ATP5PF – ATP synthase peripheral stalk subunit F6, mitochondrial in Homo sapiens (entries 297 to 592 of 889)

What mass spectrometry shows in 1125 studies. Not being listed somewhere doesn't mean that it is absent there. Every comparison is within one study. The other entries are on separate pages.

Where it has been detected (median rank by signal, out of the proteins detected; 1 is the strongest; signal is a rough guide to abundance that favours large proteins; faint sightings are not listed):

- HAP1 cells	no. 1300 of 6700 (8 studies, middle half 740 to 2400)
- brain microvascular endothelial cells	no. 1200 of 5300 (3 studies, 1100 to 1400)
- iPSC-derived midbrain progenitor cells	no. 1300 of 6700 (1 study)
- pancreatic ductal adenocarcinoma cells	no. 620 of 1400 (1 study)
- SiHa cells (Homo sapiens with Human papillomavirus type 16)	no. 1000 of 3900 (1 study)
- JeKo-1 cells	no. 1200 of 5500 (1 study)
- N/TERT keratinocytes	no. 1100 of 4700 (1 study)
- gingiva	no. 620 of 1400 (1 study)
- LS180 cells	no. 1700 of 11000 (1 study)
- 22Rv1 cells	no. 1200 of 5100 (4 studies, 440 to 1500)
- H1299 cells	no. 1400 of 7300 (3 studies, 1300 to 4200)
- SF188 cells	no. 870 of 2800 (1 study)
- A431 cells	no. 1300 of 6200 (2 studies, 570 to 2000)
- PL45 cells	no. 830 of 2500 (1 study)
- pancreatic neuroendocrine neoplasm	no. 1400 of 7000 (1 study)
- SK-N-BE(2) cells (Homo sapiens with Human alphaherpesvirus 3)	no. 1300 of 5600 (1 study)
- bone marrow leukemic blasts	no. 780 of 2200 (1 study)
- cerebral organoids	no. 1200 of 5400 (7 studies, 570 to 3000)
- dermal fibroblasts	no. 1200 of 5000 (5 studies, 570 to 1900)
- CD4+ T cells	no. 1500 of 7700 (3 studies, 530 to 1800)
- HCT116 cells	no. 1200 of 4900 (31 studies, middle half 850 to 1700)
- OSU-CLL cells	no. 490 of 840 (1 study)
- HT-1080 cells	no. 1500 of 8200 (3 studies, 1400 to 3600)
- K562 cells	no. 1300 of 6100 (15 studies, middle half 780 to 2000)
- thyroid	no. 760 of 2000 (2 studies, 420 to 1100)
- breast	no. 1100 of 4200 (4 studies, 770 to 2300)
- sperm	no. 1100 of 4000 (7 studies, 260 to 1700)
- lung	no. 940 of 3100 (9 studies, middle half 680 to 1400)
- amnion	no. 780 of 2100 (1 study)
- cortical neurons	no. 800 of 2200 (1 study)
- EA.hy926 cells	no. 1500 of 7900 (2 studies, 1100 to 1900)
- DAOY cells	no. 1400 of 7000 (1 study)
- WaGa cells (Homo sapiens with Merkel cell polyomavirus)	no. 1100 of 4200 (1 study)
- PeTa cells	no. 1100 of 3700 (1 study)
- iPSC-derived neuronal cells	no. 1500 of 7600 (1 study)
- bone marrow mesenchymal progenitor cells	no. 1000 of 3500 (1 study)
- endometrial stromal cells	no. 640 of 1300 (1 study)
- colorectal tumor	no. 1100 of 4000 (5 studies, 480 to 3100)
- VCaP cells	no. 1400 of 6300 (2 studies, 780 to 2100)
- epidermal keratinocytes	no. 900 of 2500 (2 studies, 440 to 1400)
- kidney cortex	no. 1200 of 4600 (2 studies, 330 to 2100)
- pancreatic tumor epithelium	no. 1000 of 3200 (1 study)
- luminal progenitor cells	no. 1400 of 5800 (1 study)
- cerebellum	no. 1100 of 3700 (5 studies, 420 to 1800)
- OCI-AML5 cells	no. 1400 of 5900 (1 study)
- A1847 cells	no. 1200 of 4400 (1 study)
- H4 cells	no. 1300 of 5100 (1 study)
- DKFZ-BT66 cells	no. 1400 of 5700 (1 study)
- ovarian tumor	no. 1600 of 7300 (3 studies, 860 to 3000)
- bone marrow reticulocytes	no. 760 of 1700 (1 study)
- HFFF-TERT fibroblasts (Homo sapiens with Human betaherpesvirus 5)	no. 1500 of 7000 (2 studies, 730 to 2300)
- H292 cells	no. 750 of 1700 (1 study)
- esophagus	no. 1200 of 4000 (4 studies, 700 to 2000)
- OMM2.3 cells	no. 1100 of 3300 (1 study)
- left ventricle myocardium	no. 950 of 2700 (3 studies, 53 to 2000)
- cultured breast cell line	no. 1500 of 6900 (1 study)
- SeAx cells	no. 1100 of 3500 (1 study)
- U1 cells (Homo sapiens with Human immunodeficiency virus 1)	no. 1500 of 6400 (1 study)
- HCA2 fibroblasts	no. 830 of 2000 (1 study)
- MOLT-16 cells	no. 1100 of 3400 (1 study)
- DLD-1 cells	no. 1200 of 4200 (6 studies, 800 to 1500)
- WM-266-4 cells	no. 940 of 2500 (1 study)
- coronary artery endothelial cells	no. 1200 of 3900 (4 studies, 620 to 1400)
- lung airway cells	no. 730 of 1500 (1 study)
- umbilical vein endothelial cells	no. 1200 of 4100 (6 studies, 420 to 2500)
- BT-474 cells	no. 1700 of 7700 (2 studies, 840 to 2500)
- SUM159PT cells	no. 1400 of 5500 (5 studies, 520 to 2700)
- CFPAC-1 cells	no. 900 of 2200 (2 studies, 740 to 1100)
- NB4 cells	no. 1300 of 4900 (2 studies, 870 to 1800)
- differentiated neural progenitor cells	no. 1500 of 5900 (1 study)
- urothelial tumor cells	no. 1200 of 3700 (1 study)
- bronchial epithelial cells (Homo sapiens with Severe acute respiratory syndrome-related coronavirus)	no. 1400 of 5400 (1 study)
- MCF7 cells	no. 1200 of 4200 (27 studies, middle half 660 to 1900)
- fibroblasts (Homo sapiens with Human betaherpesvirus 5)	no. 1600 of 6900 (1 study)
- peripheral blood AML blasts	no. 1400 of 5500 (1 study)
- WM239A cells	no. 1700 of 7200 (1 study)
- glioblastoma	no. 1200 of 3600 (5 studies, 720 to 2800)
- MOLM-13 cells	no. 1500 of 5800 (3 studies, 1000 to 1600)
- A549 cells (Homo sapiens with Simian adenovirus Y25 with Severe acute respiratory syndrome coronavirus 2)	no. 1600 of 6400 (1 study)
- H9 embryonic stem cells	no. 1300 of 4600 (1 study)
- prostate tumor orthograft (Homo sapiens with Mus musculus)	no. 1100 of 3000 (1 study)
- mesenchymal stem cells	no. 1600 of 6300 (3 studies, 1400 to 2200)
- SUIT-2 cells	no. 950 of 2300 (2 studies, 800 to 1100)
- retinal pigment epithelium	no. 1700 of 7100 (1 study)
- neural stem cell spheroids	no. 1000 of 2600 (1 study)
- A431/CCKBR cells	no. 1200 of 3500 (1 study)
- meibomian gland carcinoma cells	no. 1200 of 3800 (1 study)
- blood platelets	no. 1000 of 2600 (2 studies, 950 to 1100)
- NCI-H660 cells	no. 2000 of 9500 (1 study)
- mitral valve	no. 1100 of 3000 (1 study)
- HPDE cells	no. 1000 of 2500 (1 study)
- femoral artery	no. 1200 of 3600 (1 study)
- ACHN cells	no. 1200 of 3400 (1 study)
- cardiac endothelial cells	no. 1900 of 8400 (1 study)
- esophageal epithelium	no. 1000 of 2500 (1 study)
- visceral adipose tissue	no. 910 of 2000 (2 studies, 500 to 1300)
- A549 cells	no. 1600 of 6200 (19 studies, middle half 1300 to 1900)
- U2OS cells	no. 1600 of 6500 (14 studies, middle half 1200 to 2600)
- A549-ACE2 cells	no. 1500 of 5400 (2 studies, 1300 to 1700)
- Hs 578T cells	no. 1600 of 5800 (1 study)
- skin	no. 1200 of 3600 (6 studies, 420 to 2100)
- skin fibroblasts	no. 1400 of 4400 (5 studies, 810 to 1900)
- Caco-2 cells	no. 1500 of 5200 (5 studies, 840 to 5100)
- A549-ACE2 cells (Homo sapiens with Severe acute respiratory syndrome-related coronavirus)	no. 1600 of 5700 (1 study)
- AGS cells	no. 1500 of 5300 (3 studies, 1200 to 1500)
- Panc-1 cells	no. 1600 of 5900 (6 studies, 710 to 2500)
- renal proximal tubular epithelial cells	no. 1800 of 7500 (1 study)
- A549 cells (Homo sapiens with Human adenovirus C serotype 5)	no. 1600 of 5600 (1 study)
- epidermis	no. 900 of 1900 (3 studies, 370 to 980)
- OCI cells	no. 1100 of 2900 (1 study)
- BJ-5ta cells	no. 1700 of 6400 (1 study)
- ML-2 cells	no. 1600 of 5800 (1 study)
- craniopharyngioma	no. 1300 of 3600 (1 study)
- SIG-M5 cells	no. 1600 of 5800 (1 study)
- liver endothelial cells	no. 1900 of 8400 (1 study)
- ME-1 cells	no. 1600 of 5800 (1 study)
- HEL92.1.7 cells	no. 1600 of 5800 (1 study)
- kidney tubules	no. 1500 of 5000 (1 study)
- bronchial epithelial cells (Homo sapiens with Severe acute respiratory syndrome coronavirus 2)	no. 1600 of 5400 (1 study)
- Capan-2 cells	no. 1000 of 2400 (3 studies, 910 to 1900)
- pelvis	no. 1600 of 5400 (1 study)
- lung endothelial cells	no. 2000 of 8500 (1 study)
- adrenal medulla	no. 1100 of 2400 (1 study)
- HMC3 cells	no. 1900 of 8100 (2 studies, 1600 to 2300)
- peripheral blood leukemia cells	no. 1600 of 5600 (3 studies, 1500 to 1700)
- Caki-1 cells	no. 1100 of 2800 (2 studies, 1000 to 1200)
- nasal mucosa	no. 1100 of 2400 (2 studies, 440 to 1700)
- RKO cells	no. 1600 of 5600 (6 studies, 950 to 3600)
- ECRF24 cells	no. 1200 of 3300 (1 study)
- CD8+ CAR-T cells	no. 1700 of 6400 (1 study)
- peripheral blood mononuclear cells	no. 1700 of 6100 (4 studies, 780 to 2300)
- DKFZ-BT40 cells	no. 1600 of 5600 (1 study)
- bronchial epithelial cells	no. 1500 of 4600 (2 studies, 1400 to 1600)
- aortic endothelial cells	no. 1700 of 6100 (2 studies, 1600 to 1800)
- Caki-2 cells	no. 1300 of 3300 (1 study)
- renal proximal tubular epithelial cells (Homo sapiens with BK polyomavirus)	no. 1900 of 7500 (1 study)
- HPAF-II cells	no. 1100 of 2700 (3 studies, 930 to 2100)
- iris	no. 1200 of 2800 (1 study)
- 786-O cells	no. 1000 of 2200 (1 study)
- LNCaP cells	no. 1500 of 4900 (6 studies, 390 to 4300)
- urothelial cells	no. 1900 of 7500 (1 study)
- cancer-associated fibroblasts	no. 1800 of 6400 (1 study)
- brain endothelial cells	no. 2100 of 8500 (1 study)
- HaCaT cells (Homo sapiens with Human alphaherpesvirus 1)	no. 1700 of 5800 (1 study)
- iPSC-derived cardiac cells	no. 1900 of 6800 (1 study)
- A549-ACE2 cells (Homo sapiens with Severe acute respiratory syndrome coronavirus 2)	no. 1700 of 5400 (2 studies, 1600 to 1700)
- 293T cells	no. 1300 of 3200 (1 study)
- BT-20 cells	no. 1800 of 6000 (2 studies, 540 to 3000)
- A549 cells (Homo sapiens with Influenza A virus)	no. 2100 of 8600 (3 studies, 1200 to 2500)
- PC-3 cells	no. 1800 of 6300 (6 studies, 710 to 2300)
- NALM-6 cells	no. 2000 of 8100 (1 study)
- hTERT RPE-1 cells	no. 1900 of 7100 (3 studies, 730 to 2200)
- aortic valve	no. 1400 of 3800 (1 study)
- urothelial cells (Homo sapiens with BK polyomavirus)	no. 2000 of 7500 (1 study)
- pancreas	no. 1400 of 3600 (6 studies, 940 to 2200)
- U937 cells	no. 1700 of 5400 (6 studies, 220 to 2700)
- NBL-S cells	no. 1400 of 3900 (1 study)
- CD4+ CAR-T cells	no. 1600 of 5100 (1 study)
- cortical organoids	no. 1600 of 4900 (3 studies, 600 to 3300)
- MKL-1 cells (Homo sapiens with Merkel cell polyomavirus)	no. 1400 of 3900 (1 study)
- HK-2 cells (Homo sapiens with Severe acute respiratory syndrome coronavirus 2)	no. 1500 of 4300 (1 study)
- RMG-1 cells	no. 1200 of 2500 (1 study)
- iPSC-derived astrocytes (Homo sapiens with JC polyomavirus)	no. 2000 of 7600 (1 study)
- HPAC cells	no. 1100 of 2400 (3 studies)
- kidney endothelial cells	no. 2100 of 8500 (1 study)
- cholangiocytes	no. 2000 of 7500 (1 study)
- myoblasts	no. 1300 of 3400 (1 study)
- BT-549 cells	no. 1900 of 7000 (3 studies, 960 to 4200)
- MOLT-4 cells	no. 1700 of 5600 (2 studies, 1400 to 2100)
- RC-K8 cells	no. 2000 of 7800 (1 study)
- KGN cells	no. 1500 of 4100 (3 studies, 1200 to 1600)
- foreskin fibroblasts	no. 1300 of 3000 (3 studies, 1100 to 1900)
- CD34+ bone marrow cells	no. 1500 of 4100 (1 study)
- K029A cells	no. 1800 of 6300 (1 study)
- A-498 cells	no. 1700 of 5300 (2 studies, 1400 to 2000)
- pluripotent stem cells	no. 1800 of 5600 (1 study)
- PLB-985 cells	no. 1800 of 5900 (1 study)
- NLF cells	no. 1400 of 3600 (1 study)
- skin tumor	no. 1900 of 6500 (1 study)
- SK-MEL-28 cells	no. 2500 of 11000 (1 study)
- naive pluripotent stem cells	no. 1600 of 4300 (1 study)
- myoblasts (Homo sapiens with Zika virus)	no. 1400 of 3300 (1 study)
- platelets	no. 960 of 1600 (3 studies, 280 to 1700)
- kidney	no. 1300 of 3000 (7 studies, 260 to 2500)
- Mono-Mac-6 cells	no. 1900 of 6000 (1 study)
- RPE1 cells	no. 1400 of 3000 (3 studies, 1100 to 1500)
- AC16 cells (Homo sapiens with Severe acute respiratory syndrome coronavirus 2)	no. 1600 of 4400 (1 study)
- Ewing sarcoma xenograft tumors (Homo sapiens with Mus musculus)	no. 1800 of 5600 (1 study)
- colon submucosa/wall	no. 1300 of 3000 (1 study)
- prostate tumor xenograft	no. 950 of 1500 (1 study)
- RPTEC/TERT1 cells	no. 1400 of 3300 (2 studies, 780 to 2100)
- carotid atherosclerotic plaque	no. 1400 of 3000 (2 studies, 1000 to 1700)
- astrocytes	no. 1400 of 3200 (2 studies, 1300 to 1500)
- tubulointerstitium	no. 890 of 1300 (1 study)
- MDA-MB-231 cells	no. 1600 of 4100 (23 studies, middle half 1100 to 2200)
- breast tumor	no. 1600 of 4100 (7 studies, 840 to 2800)
- HFFF-TERT fibroblasts	no. 2100 of 6900 (2 studies, 1800 to 2300)
- urothelial tumoroids	no. 1600 of 3800 (1 study)
- ARPE-19 cells	no. 2300 of 8300 (1 study)
- MD55A3 cells	no. 2200 of 7700 (1 study)
- dental pulp stem cells	no. 1700 of 4400 (1 study)
- LNCaP AI cells	no. 2100 of 6700 (1 study)
- KG-1 cells	no. 2000 of 6000 (1 study)
- lymphoblastoid cells	no. 1500 of 3600 (2 studies, 1100 to 2000)
- 2102Ep cells	no. 1400 of 3200 (1 study)
- Burkitt lymphoma tumor	no. 1800 of 4900 (1 study)
- SD-1 cells	no. 1900 of 5700 (1 study)
- colorectal adenoma	no. 1800 of 5200 (2 studies, 980 to 2700)
- RCC4 cells	no. 2000 of 6300 (1 study)
- internal thoracic artery endothelial cells	no. 1400 of 3000 (1 study)
- testis	no. 1900 of 5700 (1 study)
- dermal microvascular endothelial cells	no. 2100 of 6700 (2 studies, 1800 to 2400)
- blood outgrowth endothelial cells	no. 2400 of 8300 (1 study)
- cultured adipocytes	no. 2000 of 6000 (1 study)
- HFFF-TERT fibroblasts (Homo sapiens with Vaccinia virus)	no. 2200 of 6900 (2 studies, 1900 to 2500)
- pluripotent stem cell-derived neurons	no. 1700 of 4100 (1 study)
- LGG275 astrocytoma cells	no. 1900 of 5300 (1 study)
- MelJuSo cells	no. 1900 of 5000 (2 studies, 1700 to 2000)
- JHOC-5 cells	no. 2200 of 6900 (2 studies, 1400 to 2900)
- GP2d cells	no. 2100 of 6200 (1 study)
- lung tumor	no. 1600 of 3500 (3 studies, 1200 to 1800)
- motor cortex	no. 1500 of 3000 (1 study)
- AC16 cells	no. 2100 of 6500 (2 studies, 1200 to 3100)
- infrarenal aorta	no. 1300 of 2300 (1 study)
- NB1 cells	no. 2400 of 8300 (2 studies, 1100 to 3800)
- A673 cells	no. 2100 of 6300 (1 study)
- NCI-H929 cells	no. 2500 of 8500 (1 study)
- U-87 MG cells	no. 2300 of 7400 (3 studies, 440 to 3500)
- kidney tubular epithelial cells	no. 2600 of 9200 (1 study)
- outer annulus fibrosus	no. 1100 of 1500 (1 study)
- HPNE cells	no. 1900 of 4900 (1 study)
- air-liquid interface bronchial epithelial cultures (Homo sapiens with Rhinovirus C)	no. 1200 of 1900 (1 study)
- MDA-MB-468 cells	no. 2000 of 5600 (5 studies, 930 to 2900)
- LOUCY cells	no. 1700 of 3600 (1 study)
- induced regulatory T cells	no. 1600 of 3500 (1 study)
- olfactory neuroepithelial cells	no. 1500 of 2900 (1 study)
- breast cell lines	no. 1300 of 2300 (1 study)
- adipocytes	no. 1500 of 3000 (1 study)
- ERα-CALUX cells	no. 1900 of 4700 (1 study)
- tumor	no. 2200 of 6200 (1 study)
- fibroblastic foci	no. 1500 of 2700 (1 study)
- iPSC-derived neural cells	no. 2500 of 8300 (1 study)
- H226 cells	no. 1600 of 3100 (1 study)
- tumor pericytes	no. 2100 of 5600 (1 study)
- WPMY-1 cells	no. 1600 of 3100 (1 study)
- liver sinusoidal endothelial cells	no. 2300 of 6800 (1 study)
- bone marrow mesenchymal stromal cells	no. 2000 of 4800 (2 studies, 1300 to 2600)
- neural stem cells	no. 2600 of 8400 (2 studies, 520 to 4600)
- GAMG cells	no. 2400 of 7000 (2 studies, 2000 to 2700)
- OE33 cells	no. 1900 of 4600 (2 studies, 1400 to 2400)
- Hep3B2.1-7 cells	no. 2300 of 6600 (1 study)
- iPS cells	no. 1800 of 3800 (4 studies, 840 to 1900)
- oocytes	no. 1300 of 1900 (1 study)
- honeycomb cyst airway	no. 1700 of 3500 (1 study)
- cultured cancer cells	no. 2600 of 8300 (1 study)
- SNU-C5 cells (Homo sapiens with Escherichia coli)	no. 2800 of 9100 (1 study)
- NCI-H2030 cells	no. 2000 of 5000 (1 study)
- NUGC cells	no. 1400 of 2200 (1 study)
- MCF7 and T47D cells	no. 2500 of 7400 (1 study)
- pancreatic tumor stroma	no. 1300 of 1900 (1 study)
- SW480 and SW620 cells	no. 1800 of 3700 (1 study)
- RS4;11 cells	no. 2200 of 5800 (1 study)
- LS174T cells	no. 2000 of 4700 (2 studies, 770 to 3300)
- stem cell-derived cerebral organoids	no. 2200 of 5600 (1 study)
- temporal cortex	no. 2100 of 5300 (1 study)
- primary hepatocytes	no. 2100 of 4900 (3 studies, 220 to 3300)
- EOL-1 cells	no. 2300 of 5900 (1 study)
- KG-1a cells	no. 2300 of 6000 (1 study)
- Merkel cell carcinoma xenograft tumor (Homo sapiens with Mus musculus)	no. 3100 of 11000 (1 study)
- OKF6/TERT1 cells	no. 1900 of 4100 (1 study)
- MCF7-TR cells	no. 1700 of 3100 (1 study)
- OVSAHO cells	no. 2100 of 5000 (1 study)
- iPSC-derived astrocytes	no. 2500 of 6800 (4 studies, 160 to 3300)
- ascending colon	no. 1400 of 2300 (1 study)
- NCI-H1650 cells	no. 1700 of 3300 (1 study)
- SNU-C5 cells	no. 2700 of 8000 (1 study)
- TT cells	no. 2700 of 8100 (1 study)
- pancreatic duct-like organoids	no. 2000 of 4200 (1 study)
- activated CD4+ T cells	no. 1800 of 3400 (1 study)
- oral squamous cell carcinoma	no. 2100 of 4600 (1 study)
- Tig120 fibroblasts	no. 1800 of 3500 (1 study)
- glioma stem cells	no. 2900 of 8500 (2 studies, 1300 to 4500)
- Huh7 cells (Homo sapiens with SARS coronavirus)	no. 2500 of 6500 (1 study)
- MM6 cells	no. 2400 of 5900 (1 study)
- intermediate monocytes	no. 2000 of 4100 (1 study)
- SK-N-BE(2) cells	no. 2600 of 6600 (2 studies, 1000 to 4100)
- pancreatic ductal adenocarcinoma xenograft (Homo sapiens with Mus musculus)	no. 1700 of 2800 (1 study)
- SW1463 cells	no. 2900 of 8600 (1 study)
- brown adipocytes	no. 1800 of 3100 (1 study)
- blood neutrophils	no. 1800 of 3100 (3 studies, 430 to 2600)
- UT-7 cells	no. 2500 of 5900 (1 study)
- D283 Med cells	no. 3200 of 9600 (1 study)
- BE(2)-C cells	no. 2400 of 5400 (2 studies, 860 to 4000)
- Huh7 cells (Homo sapiens with MERS coronavirus)	no. 2700 of 6900 (1 study)
- exocrine pancreas parenchyma	no. 1600 of 2500 (1 study)
- iPSC-derived neurons	no. 2800 of 7400 (4 studies, 450 to 5300)